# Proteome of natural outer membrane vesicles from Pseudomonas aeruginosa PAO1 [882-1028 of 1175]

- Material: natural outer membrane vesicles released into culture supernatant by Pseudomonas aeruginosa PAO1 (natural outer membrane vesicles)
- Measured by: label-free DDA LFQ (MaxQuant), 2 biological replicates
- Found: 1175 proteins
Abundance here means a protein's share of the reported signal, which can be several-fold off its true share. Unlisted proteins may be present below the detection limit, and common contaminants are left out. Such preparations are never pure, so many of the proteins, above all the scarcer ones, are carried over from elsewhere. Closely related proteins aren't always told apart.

{"Gene": "PA0736", "Accession": "Q9I5J3", "Name": "DUF2157 domain-containing protein", "Amount (ppm)": 11, "Detected in": "2/2"}
{"Gene": "PA3538", "Accession": "Q9HY73", "Name": "Probable ATP-binding component of ABC transporter", "Amount (ppm)": 11, "Detected in": "2/2"}
{"Gene": "aroC", "Accession": "Q9I344", "Name": "Chorismate synthase", "Amount (ppm)": 11, "Detected in": "2/2"}
{"Gene": "ppiA", "Accession": "Q59641", "Name": "Peptidyl-prolyl cis-trans isomerase A", "Amount (ppm)": 11, "Detected in": "2/2"}
{"Gene": "PA2266", "Accession": "Q9I1K7", "Name": "Probable cytochrome c", "Amount (ppm)": 11, "Detected in": "2/2"}
{"Gene": "hisH2", "Accession": "P72138", "Name": "Imidazole glycerol phosphate synthase subunit HisH 2", "Amount (ppm)": 11, "Detected in": "2/2"}
{"Gene": "cysD", "Accession": "O50273", "Name": "Sulfate adenylyltransferase subunit 2", "Amount (ppm)": 11, "Detected in": "2/2"}
{"Gene": "nhaP", "Accession": "G3XD29", "Name": "Na(+)/H(+) antiporter NhaP", "Amount (ppm)": 11, "Detected in": "1/2"}
{"Gene": "PA3081", "Accession": "Q9HZC7", "Name": "DUF1329 domain-containing protein", "Amount (ppm)": 11, "Detected in": "2/2"}
{"Gene": "PA3697", "Accession": "Q9HXU3", "Name": "Flavohemoglobin expression-modulating QEGLA motif protein", "Amount (ppm)": 11, "Detected in": "2/2"}
{"Gene": "leuB", "Accession": "Q51375", "Name": "3-isopropylmalate dehydrogenase", "Amount (ppm)": 11, "Detected in": "2/2"}
{"Gene": "mfd", "Accession": "Q9HZK3", "Name": "Transcription-repair-coupling factor", "Amount (ppm)": 10, "Detected in": "2/2"}
{"Gene": "PA0545", "Accession": "Q9I5Z1", "Name": "FAD-binding FR-type domain-containing protein", "Amount (ppm)": 10, "Detected in": "1/2"}
{"Gene": "pilP", "Accession": "G3XCX7", "Name": "Type IV pilus inner membrane component PilP", "Amount (ppm)": 10, "Detected in": "2/2"}
{"Gene": "PA4717", "Accession": "Q9HV81", "Name": "Neutral zinc metallopeptidase", "Amount (ppm)": 10, "Detected in": "2/2"}
{"Gene": "metXS", "Accession": "P57714", "Name": "Homoserine O-succinyltransferase", "Amount (ppm)": 10, "Detected in": "2/2"}
{"Gene": "PA2497", "Accession": "Q9I0Y5", "Name": "Probable transcriptional regulator", "Amount (ppm)": 10, "Detected in": "2/2"}
{"Gene": "glpT", "Accession": "Q9HTV5", "Name": "Glycerol-3-phosphate transporter", "Amount (ppm)": 10, "Detected in": "2/2"}
{"Gene": "PA1035", "Accession": "Q9I4T9", "Name": "Water stress and hypersensitive response domain-containing protein", "Amount (ppm)": 10, "Detected in": "1/2"}
{"Gene": "PA4400", "Accession": "Q9HW06", "Name": "8-oxo-dGTP diphosphatase", "Amount (ppm)": 9.8, "Detected in": "1/2"}
{"Gene": "PA4333", "Accession": "Q9HW68", "Name": "Fumarate hydratase class I", "Amount (ppm)": 9.8, "Detected in": "1/2"}
{"Gene": "rmlC", "Accession": "Q9HU21", "Name": "dTDP-4-dehydrorhamnose 3,5-epimerase", "Amount (ppm)": 9.7, "Detected in": "2/2"}
{"Gene": "PA5306", "Accession": "Q9HTP8", "Name": "Lipoprotein", "Amount (ppm)": 9.7, "Detected in": "1/2"}
{"Gene": "ttcA", "Accession": "Q9I4E6", "Name": "tRNA-cytidine(32) 2-sulfurtransferase", "Amount (ppm)": 9.6, "Detected in": "1/2"}
{"Gene": "rrmA", "Accession": "Q9I4H6", "Name": "rRNA methyltransferase", "Amount (ppm)": 9.6, "Detected in": "1/2"}
{"Gene": "waaA", "Accession": "Q9HUH7", "Name": "3-deoxy-D-manno-octulosonic acid transferase", "Amount (ppm)": 9.4, "Detected in": "1/2"}
{"Gene": "blc", "Accession": "Q9HU76", "Name": "Outer membrane lipoprotein Blc", "Amount (ppm)": 9.4, "Detected in": "1/2"}
{"Gene": "PA2323", "Accession": "Q9I1F5", "Name": "Probable glyceraldehyde-3-phosphate dehydrogenase", "Amount (ppm)": 9.3, "Detected in": "1/2"}
{"Gene": "mltF", "Accession": "Q9HXN1", "Name": "Membrane-bound lytic murein transglycosylase F", "Amount (ppm)": 9.1, "Detected in": "1/2"}
{"Gene": "PA2018", "Accession": "G3XCW2", "Name": "Efflux pump membrane transporter", "Amount (ppm)": 9.1, "Detected in": "2/2"}
{"Gene": "ftsY", "Accession": "Q9I6C1", "Name": "Signal recognition particle receptor FtsY", "Amount (ppm)": 9.1, "Detected in": "1/2"}
{"Gene": "PA4621", "Accession": "Q9HVH0", "Name": "Probable oxidoreductase", "Amount (ppm)": 9, "Detected in": "1/2"}
{"Gene": "lpxC", "Accession": "P47205", "Name": "UDP-3-O-acyl-N-acetylglucosamine deacetylase", "Amount (ppm)": 9, "Detected in": "2/2"}
{"Gene": "phuR", "Accession": "Q9HV88", "Name": "Heme/hemoglobin uptake outer membrane receptor PhuR", "Amount (ppm)": 9, "Detected in": "2/2"}
{"Gene": "PA3614", "Accession": "Q9HY12", "Name": "MBL fold metallo-hydrolase", "Amount (ppm)": 9, "Detected in": "2/2"}
{"Gene": "lolD", "Accession": "Q9HZL7", "Name": "Lipoprotein-releasing system ATP-binding protein LolD", "Amount (ppm)": 8.9, "Detected in": "1/2"}
{"Gene": "gatB", "Accession": "Q9HVT7", "Name": "Aspartyl/glutamyl-tRNA(Asn/Gln) amidotransferase subunit B", "Amount (ppm)": 8.9, "Detected in": "1/2"}
{"Gene": "dapB", "Accession": "P38103", "Name": "4-hydroxy-tetrahydrodipicolinate reductase", "Amount (ppm)": 8.9, "Detected in": "1/2"}
{"Gene": "nuoB", "Accession": "Q9I0K0", "Name": "NADH-quinone oxidoreductase subunit B", "Amount (ppm)": 8.9, "Detected in": "1/2"}
{"Gene": "PA4643", "Accession": "Q9HVE9", "Name": "Secreted protein", "Amount (ppm)": 8.8, "Detected in": "1/2"}
{"Gene": "atuD", "Accession": "Q9HZV8", "Name": "Citronellyl-CoA dehydrogenase involved in catabolism of citronellol", "Amount (ppm)": 8.8, "Detected in": "1/2"}
{"Gene": "era", "Accession": "Q9XCX8", "Name": "GTPase Era", "Amount (ppm)": 8.8, "Detected in": "1/2"}
{"Gene": "ftsE", "Accession": "Q9I6C0", "Name": "Cell division ATP-binding protein FtsE", "Amount (ppm)": 8.8, "Detected in": "2/2"}
{"Gene": "dxs", "Accession": "Q9KGU7", "Name": "1-deoxy-D-xylulose-5-phosphate synthase", "Amount (ppm)": 8.7, "Detected in": "1/2"}
{"Gene": "hldE", "Accession": "Q9HUG9", "Name": "Bifunctional protein HldE", "Amount (ppm)": 8.7, "Detected in": "1/2"}
{"Gene": "nuoH", "Accession": "Q9I0J5", "Name": "NADH-quinone oxidoreductase subunit H", "Amount (ppm)": 8.6, "Detected in": "1/2"}
{"Gene": "PA3110", "Accession": "Q9HZA9", "Name": "SPOR domain-containing protein", "Amount (ppm)": 8.5, "Detected in": "1/2"}
{"Gene": "PA3827", "Accession": "Q9HXH5", "Name": "LPS export ABC transporter permease LptG", "Amount (ppm)": 8.5, "Detected in": "1/2"}
{"Gene": "proS", "Accession": "Q9I502", "Name": "Proline--tRNA ligase", "Amount (ppm)": 8.4, "Detected in": "2/2"}
{"Gene": "dksA", "Accession": "G3XD14", "Name": "RNA polymerase-binding transcription factor DksA", "Amount (ppm)": 8.3, "Detected in": "1/2"}
{"Gene": "gatA", "Accession": "Q9HVT8", "Name": "Glutamyl-tRNA(Gln) amidotransferase subunit A", "Amount (ppm)": 8.3, "Detected in": "1/2"}
{"Gene": "PA2204", "Accession": "Q9I1R3", "Name": "Probable binding protein component of ABC transporter", "Amount (ppm)": 8.3, "Detected in": "2/2"}
{"Gene": "astB", "Accession": "O50175", "Name": "N-succinylarginine dihydrolase", "Amount (ppm)": 8.2, "Detected in": "1/2"}
{"Gene": "PA1613", "Accession": "Q9I3A9", "Name": "TonB-dependent receptor", "Amount (ppm)": 8.2, "Detected in": "2/2"}
{"Gene": "crc", "Accession": "G3XDB0", "Name": "Catabolite repression control protein", "Amount (ppm)": 8.2, "Detected in": "1/2"}
{"Gene": "pyrC", "Accession": "P72170", "Name": "Dihydroorotase", "Amount (ppm)": 8.2, "Detected in": "1/2"}
{"Gene": "hscA", "Accession": "Q51382", "Name": "Chaperone protein HscA homolog", "Amount (ppm)": 8.1, "Detected in": "1/2"}
{"Gene": "PA3785", "Accession": "Q9HXL0", "Name": "Copper chaperone PCu(A)C", "Amount (ppm)": 7.9, "Detected in": "1/2"}
{"Gene": "PA4278", "Accession": "Q9HWC2", "Name": "SPOR domain-containing protein", "Amount (ppm)": 7.9, "Detected in": "1/2"}
{"Gene": "PA1068", "Accession": "Q9I4Q6", "Name": "Probable heat shock protein (Hsp90 family)", "Amount (ppm)": 7.8, "Detected in": "1/2"}
{"Gene": "PA0319", "Accession": "Q9I6H2", "Name": "DNA-binding protein", "Amount (ppm)": 7.7, "Detected in": "1/2"}
{"Gene": "PA4286", "Accession": "Q9HWB4", "Name": "BPL/LPL catalytic domain-containing protein", "Amount (ppm)": 7.6, "Detected in": "1/2"}
{"Gene": "minE", "Accession": "Q9HYZ5", "Name": "Cell division topological specificity factor", "Amount (ppm)": 7.6, "Detected in": "1/2"}
{"Gene": "PA2127", "Accession": "Q9I1Y8", "Name": "Phosphoadenosine phosphosulphate reductase domain-containing protein", "Amount (ppm)": 7.5, "Detected in": "2/2"}
{"Gene": "PA2523", "Accession": "G3XD16", "Name": "Probable two-component response regulator", "Amount (ppm)": 7.5, "Detected in": "1/2"}
{"Gene": "sltB1", "Accession": "Q9HX24", "Name": "Soluble lytic transglycosylase B", "Amount (ppm)": 7.5, "Detected in": "1/2"}
{"Gene": "PA1825", "Accession": "Q9I2S0", "Name": "Transmembrane protein", "Amount (ppm)": 7.5, "Detected in": "2/2"}
{"Gene": "PA0536", "Accession": "Q9I600", "Name": "TPM domain-containing protein", "Amount (ppm)": 7.5, "Detected in": "1/2"}
{"Gene": "ubiE", "Accession": "Q9HUC0", "Name": "Ubiquinone/menaquinone biosynthesis C-methyltransferase UbiE", "Amount (ppm)": 7.4, "Detected in": "1/2"}
{"Gene": "folB", "Accession": "Q9I5V5", "Name": "7,8-dihydroneopterin aldolase", "Amount (ppm)": 7.3, "Detected in": "1/2"}
{"Gene": "purE", "Accession": "P72157", "Name": "N5-carboxyaminoimidazole ribonucleotide mutase", "Amount (ppm)": 7.3, "Detected in": "1/2"}
{"Gene": "ctpL", "Accession": "Q9HUW6", "Name": "Methyl-accepting chemotaxis protein CtpL", "Amount (ppm)": 7.3, "Detected in": "2/2"}
{"Gene": "ppiB", "Accession": "Q9I2U9", "Name": "Peptidyl-prolyl cis-trans isomerase", "Amount (ppm)": 7.3, "Detected in": "1/2"}
{"Gene": "narG", "Accession": "G3XCX1", "Name": "nitrate reductase (quinone)", "Amount (ppm)": 7.2, "Detected in": "1/2"}
{"Gene": "coq7", "Accession": "Q9I5R6", "Name": "3-demethoxyubiquinol 3-hydroxylase", "Amount (ppm)": 7.2, "Detected in": "1/2"}
{"Gene": "argF", "Accession": "P11724", "Name": "Ornithine carbamoyltransferase, anabolic", "Amount (ppm)": 7.1, "Detected in": "1/2"}
{"Gene": "rho", "Accession": "Q9HTV1", "Name": "Transcription termination factor Rho", "Amount (ppm)": 7, "Detected in": "2/2"}
{"Gene": "PA5317", "Accession": "Q9HTN7", "Name": "Probable binding protein component of ABC dipeptide transporter", "Amount (ppm)": 7, "Detected in": "1/2"}
{"Gene": "PA3950", "Accession": "Q9HX66", "Name": "DEAD-box ATP-dependent RNA helicase RhpA", "Amount (ppm)": 7, "Detected in": "2/2"}
{"Gene": "glnS", "Accession": "Q9I2U8", "Name": "Glutamine--tRNA ligase", "Amount (ppm)": 7, "Detected in": "1/2"}
{"Gene": "pelC", "Accession": "Q9HZE6", "Name": "PelC", "Amount (ppm)": 7, "Detected in": "1/2"}
{"Gene": "xcpT", "Accession": "Q00514", "Name": "Type II secretion system core protein G", "Amount (ppm)": 7, "Detected in": "1/2"}
{"Gene": "mcpK", "Accession": "Q9HUB1", "Name": "Methyl-accepting chemotaxis protein McpK", "Amount (ppm)": 6.9, "Detected in": "1/2"}
{"Gene": "aruC", "Accession": "O30508", "Name": "Succinylornithine transaminase/acetylornithine aminotransferase", "Amount (ppm)": 6.9, "Detected in": "1/2"}
{"Gene": "tssA1", "Accession": "Q9I750", "Name": "Type VI secretion system component TssA1", "Amount (ppm)": 6.9, "Detected in": "1/2"}
{"Gene": "cysB", "Accession": "G3XCU6", "Name": "Transcriptional regulator CysB", "Amount (ppm)": 6.8, "Detected in": "1/2"}
{"Gene": "betB", "Accession": "Q9HTJ1", "Name": "NAD/NADP-dependent betaine aldehyde dehydrogenase", "Amount (ppm)": 6.7, "Detected in": "1/2"}
{"Gene": "PA3211", "Accession": "Q9HZ29", "Name": "Probable permease of ABC transporter", "Amount (ppm)": 6.7, "Detected in": "1/2"}
{"Gene": "PA3003", "Accession": "Q9HZK2", "Name": "Peptidoglycan-binding protein CsiV", "Amount (ppm)": 6.7, "Detected in": "1/2"}
{"Gene": "pvdJ", "Accession": "Q9I181", "Name": "PvdJ", "Amount (ppm)": 6.6, "Detected in": "1/2"}
{"Gene": "waaF", "Accession": "G3XD35", "Name": "lipopolysaccharide heptosyltransferase II", "Amount (ppm)": 6.6, "Detected in": "1/2"}
{"Gene": "PA2044", "Accession": "Q9I271", "Name": "Cysteine protease", "Amount (ppm)": 6.6, "Detected in": "1/2"}
{"Gene": "purM", "Accession": "Q9I513", "Name": "Phosphoribosylformylglycinamidine cyclo-ligase", "Amount (ppm)": 6.5, "Detected in": "1/2"}
{"Gene": "argC", "Accession": "Q9I5Q9", "Name": "N-acetyl-gamma-glutamyl-phosphate reductase", "Amount (ppm)": 6.5, "Detected in": "1/2"}
{"Gene": "dapA", "Accession": "Q9I4W3", "Name": "4-hydroxy-tetrahydrodipicolinate synthase", "Amount (ppm)": 6.4, "Detected in": "1/2"}
{"Gene": "serS", "Accession": "Q9I0M6", "Name": "Serine--tRNA ligase", "Amount (ppm)": 6.4, "Detected in": "2/2"}
{"Gene": "cyoB", "Accession": "Q9I426", "Name": "Cytochrome bo(3) ubiquinol oxidase subunit 1", "Amount (ppm)": 6.4, "Detected in": "1/2"}
{"Gene": "PA1768", "Accession": "Q9I2X1", "Name": "Retropepsin-like aspartic endopeptidase domain-containing protein", "Amount (ppm)": 6.4, "Detected in": "1/2"}
{"Gene": "ccmH", "Accession": "Q9I3N0", "Name": "Cytochrome c-type biogenesis protein CcmH", "Amount (ppm)": 6.4, "Detected in": "1/2"}
{"Gene": "PA0285", "Accession": "Q9I6K5", "Name": "cyclic-guanylate-specific phosphodiesterase", "Amount (ppm)": 6.4, "Detected in": "1/2"}
{"Gene": "pslA", "Accession": "Q9I1N8", "Name": "PslA", "Amount (ppm)": 6.4, "Detected in": "2/2"}
{"Gene": "PA4619", "Accession": "Q9HVH2", "Name": "Probable c-type cytochrome", "Amount (ppm)": 6.4, "Detected in": "1/2"}
{"Gene": "PA0496", "Accession": "Q9I622", "Name": "Carboxyltransferase domain-containing protein", "Amount (ppm)": 6.3, "Detected in": "1/2"}
{"Gene": "cbpD", "Accession": "Q9I589", "Name": "Chitin-binding protein CbpD", "Amount (ppm)": 6.3, "Detected in": "1/2"}
{"Gene": "cbrB", "Accession": "Q9HV73", "Name": "Alginate biosynthesis transcriptional regulatory protein AlgB", "Amount (ppm)": 6.3, "Detected in": "1/2"}
{"Gene": "wapR", "Accession": "Q9HUG5", "Name": "Alpha-1,3-rhamnosyltransferase WapR", "Amount (ppm)": 6.3, "Detected in": "1/2"}
{"Gene": "PA4474", "Accession": "Q9HVU7", "Name": "Metalloprotease TldD", "Amount (ppm)": 6.3, "Detected in": "1/2"}
{"Gene": "PA4320", "Accession": "Q9HW81", "Name": "Protein-glutamine gamma-glutamyltransferase-like C-terminal domain-containing protein", "Amount (ppm)": 6.2, "Detected in": "2/2"}
{"Gene": "PA2986", "Accession": "Q9HZL8", "Name": "Lipoprotein-releasing ABC transporter permease subunit", "Amount (ppm)": 6.2, "Detected in": "1/2"}
{"Gene": "purH", "Accession": "Q9HUV9", "Name": "Bifunctional purine biosynthesis protein PurH", "Amount (ppm)": 6.1, "Detected in": "2/2"}
{"Gene": "PA5507", "Accession": "Q9HT66", "Name": "Isochorismatase-like domain-containing protein", "Amount (ppm)": 5.9, "Detected in": "1/2"}
{"Gene": "PA2823", "Accession": "Q9I020", "Name": "Uncharacterized protein", "Amount (ppm)": 5.9, "Detected in": "1/2"}
{"Gene": "PA3670", "Accession": "Q9HXX0", "Name": "Uncharacterized protein", "Amount (ppm)": 5.9, "Detected in": "1/2"}
{"Gene": "dnaX", "Accession": "Q9I3I1", "Name": "DNA polymerase III subunit gamma/tau", "Amount (ppm)": 5.9, "Detected in": "1/2"}
{"Gene": "aruG", "Accession": "P80358", "Name": "Arginine N-succinyltransferase subunit beta", "Amount (ppm)": 5.7, "Detected in": "1/2"}
{"Gene": "mmsA", "Accession": "P28810", "Name": "Methylmalonate-semialdehyde dehydrogenase [acylating]", "Amount (ppm)": 5.6, "Detected in": "1/2"}
{"Gene": "PA5335", "Accession": "Q9HTM3", "Name": "YicC family protein", "Amount (ppm)": 5.6, "Detected in": "2/2"}
{"Gene": "fiuA", "Accession": "Q9I648", "Name": "Metal-pseudopaline receptor CntO", "Amount (ppm)": 5.4, "Detected in": "2/2"}
{"Gene": "hisA", "Accession": "Q9HU43", "Name": "1-(5-phosphoribosyl)-5-[(5-phosphoribosylamino)methylideneamino] imidazole-4-carboxamide isomerase", "Amount (ppm)": 5.4, "Detected in": "1/2"}
{"Gene": "trpS", "Accession": "Q9HVX6", "Name": "Tryptophan--tRNA ligase", "Amount (ppm)": 5.4, "Detected in": "2/2"}
{"Gene": "czcA", "Accession": "Q9I0W2", "Name": "Resistance-Nodulation-Cell Division (RND) divalent metal cation efflux transporter CzcA", "Amount (ppm)": 5.4, "Detected in": "1/2"}
{"Gene": "cysI", "Accession": "Q9I2Q7", "Name": "Sulfite reductase", "Amount (ppm)": 5.3, "Detected in": "1/2"}
{"Gene": "wbpL", "Accession": "G3XD50", "Name": "Glycosyltransferase WbpL", "Amount (ppm)": 5.3, "Detected in": "1/2"}
{"Gene": "PA3213", "Accession": "Q9HZ27", "Name": "Mce/MlaD domain-containing protein", "Amount (ppm)": 5.3, "Detected in": "1/2"}
{"Gene": "PA3349", "Accession": "Q9HYP7", "Name": "Probable chemotaxis protein", "Amount (ppm)": 5.3, "Detected in": "1/2"}
{"Gene": "PA4513", "Accession": "Q9HVQ8", "Name": "Probable oxidoreductase", "Amount (ppm)": 5.2, "Detected in": "1/2"}
{"Gene": "panC", "Accession": "Q9HV69", "Name": "Pantothenate synthetase", "Amount (ppm)": 5.2, "Detected in": "1/2"}
{"Gene": "PA4290", "Accession": "Q9HWB0", "Name": "Probable chemotaxis transducer", "Amount (ppm)": 5.1, "Detected in": "1/2"}
{"Gene": "PA1591", "Accession": "Q9I3D0", "Name": "DUF599 family protein", "Amount (ppm)": 5.1, "Detected in": "1/2"}
{"Gene": "PA5133", "Accession": "Q9HU51", "Name": "M23ase beta-sheet core domain-containing protein", "Amount (ppm)": 5, "Detected in": "1/2"}
{"Gene": "PA4998", "Accession": "Q9HUG7", "Name": "Toluene tolerance protein", "Amount (ppm)": 4.9, "Detected in": "1/2"}
{"Gene": "PA4180", "Accession": "Q9HWK1", "Name": "Probable acetolactate synthase large subunit", "Amount (ppm)": 4.9, "Detected in": "2/2"}
{"Gene": "PA3304", "Accession": "Q9HYU0", "Name": "Uncharacterized protein", "Amount (ppm)": 4.9, "Detected in": "1/2"}
{"Gene": "pbpG", "Accession": "P72161", "Name": "D-alanyl-D-alanine endopeptidase", "Amount (ppm)": 4.9, "Detected in": "1/2"}
{"Gene": "potA", "Accession": "Q9I5T5", "Name": "Spermidine/putrescine import ATP-binding protein PotA", "Amount (ppm)": 4.8, "Detected in": "1/2"}
{"Gene": "fabG", "Accession": "O54438", "Name": "3-oxoacyl-[acyl-carrier-protein] reductase FabG", "Amount (ppm)": 4.8, "Detected in": "1/2"}
{"Gene": "PA4701", "Accession": "Q9HV96", "Name": "Aminoglycoside phosphotransferase domain-containing protein", "Amount (ppm)": 4.8, "Detected in": "1/2"}
{"Gene": "hflD", "Accession": "Q9I0L1", "Name": "High frequency lysogenization protein HflD homolog", "Amount (ppm)": 4.8, "Detected in": "1/2"}
{"Gene": "PA4928", "Accession": "Q9HUN6", "Name": "UPF0313 protein PA4928", "Amount (ppm)": 4.8, "Detected in": "1/2"}
{"Gene": "PA4336", "Accession": "Q9HW65", "Name": "DJ-1/PfpI domain-containing protein", "Amount (ppm)": 4.8, "Detected in": "1/2"}
{"Gene": "ccmF", "Accession": "Q9I3N2", "Name": "Cytochrome c-type biogenesis protein CcmF", "Amount (ppm)": 4.8, "Detected in": "1/2"}
{"Gene": "PA0834", "Accession": "Q9I5A6", "Name": "Phospholipid/glycerol acyltransferase domain-containing protein", "Amount (ppm)": 4.7, "Detected in": "1/2"}
{"Gene": "phnC1", "Accession": "Q9HYT0", "Name": "Phosphonates import ATP-binding protein PhnC 1", "Amount (ppm)": 4.7, "Detected in": "1/2"}
{"Gene": "rhlB", "Accession": "Q9HXE5", "Name": "ATP-dependent RNA helicase RhlB", "Amount (ppm)": 4.6, "Detected in": "1/2"}
{"Gene": "pilY1", "Accession": "Q9HVM8", "Name": "Type IV pilus biogenesis factor PilY1", "Amount (ppm)": 4.6, "Detected in": "1/2"}
{"Gene": "PA5523", "Accession": "Q9HT50", "Name": "Probable aminotransferase", "Amount (ppm)": 4.5, "Detected in": "1/2"}
{"Gene": "PA5231", "Accession": "Q9HTV9", "Name": "Probable ATP-binding/permease fusion ABC transporter", "Amount (ppm)": 4.5, "Detected in": "1/2"}